**Arginine methyltransferase 1 (Art1) in Drosophila melanogaster**

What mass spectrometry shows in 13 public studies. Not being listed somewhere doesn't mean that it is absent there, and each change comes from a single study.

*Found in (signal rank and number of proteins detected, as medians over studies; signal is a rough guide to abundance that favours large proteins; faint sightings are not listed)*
• embryo [no. 220 of 1600 (1 study)]
• S2 cells (Drosophila melanogaster with Cricket paralysis virus) [no. 350 of 1400 (1 study)]
• S2 cells [no. 410 of 1400 (1 study)]
• prepupa [no. 1100 of 6900 (1 study)]
• larva [no. 1400 of 5100 (2 studies, 1300 to 1400)]
• S2R+ cells [no. 1400 of 4200 (1 study)]
• midgut [no. 1400 of 2400 (1 study)]
• testis [no. 2200 of 5700 (1 study)]
• whole body [no. 2200 of 4900 (2 studies, 960 to 3500)]
• head [no. 3000 of 5800 (2 studies, 2700 to 3200)]

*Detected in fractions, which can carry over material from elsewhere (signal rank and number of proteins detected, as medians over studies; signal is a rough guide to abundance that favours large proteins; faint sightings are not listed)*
• L2-4 cells, cytoplasm [no. 320 of 3300 (1 study)]
• L2-4 cells, membranes [no. 680 of 3900 (1 study)]
• L2-4 cells, soluble nuclear extract [no. 710 of 3800 (1 study)]
• L2-4 cells, chromatin [no. 720 of 3400 (1 study)]

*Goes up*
• dissected guts of adult female Drosophila melanogaster | P. entomophila infection (16 h) vs uninfected | 1.6× (n=5)

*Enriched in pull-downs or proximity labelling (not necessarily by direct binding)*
• anti-FLAG pull-downs from Drosophila melanogaster S2 cells | Flag-Blanks pull-down vs untagged parental cells | quantified only in Flag-Blanks (n=3)
• GFP-trap pull-downs from Drosophila S2R+ cells | Myc-GFP-Hakai long pull-down vs Myc-GFP alone | quantified only in Hakai long (n=2)
• GFP-trap pull-downs from Drosophila S2R+ cells | Myc-GFP-Hakai short pull-down vs Myc-GFP alone | quantified only in Hakai short (n=2)